nuoL NADH-quinone oxidoreductase subunit L, Pseudomonas aeruginosa

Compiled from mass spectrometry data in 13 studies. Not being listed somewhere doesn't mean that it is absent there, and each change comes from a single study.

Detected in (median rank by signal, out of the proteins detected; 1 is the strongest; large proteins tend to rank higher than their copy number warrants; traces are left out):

cultured cells (Pseudomonas aeruginosa with Pseudomonas phage WCHPA-P1) — no. 760 of 3400 (1 study)
cultured cells — no. 1200 of 3300 (9 studies, middle half 1100 to 1400)
cultured cells (Pseudomonas aeruginosa with Pseudomonas phage phiKZ) — no. 1400 of 3000 (2 studies, 1200 to 1600)
intracellular in epithelial cells (Pseudomonas aeruginosa with Homo sapiens) — no. 2700 of 4200 (1 study)

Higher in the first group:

Pseudomonas aeruginosa clinical isolate LESB58 grown in cation-adjusted Mueller-Hinton broth | hydrogen peroxide (2 h) vs untreated 2 h control | 1.6-fold (n=4)
Pseudomonas aeruginosa clinical isolate LESB58 grown in cation-adjusted Mueller-Hinton broth | carbenicillin (4 h) vs untreated 4 h control | 2.3-fold (n=4)
Pseudomonas aeruginosa cultured in LB medium to early stationary phase | oxaborole-resistant mutant 5 vs wild type | 1.6-fold (n=4)
Pseudomonas aeruginosa cultured in LB medium to early stationary phase | oxaborole-resistant mutant 7 vs wild type | 1.5-fold (n=4)

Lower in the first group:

Pseudomonas aeruginosa UCBPP-PA14 cells in MOPS minimal medium | nutrient-replete growth vs 48 h nitrogen starvation | 1.7-fold (n=4)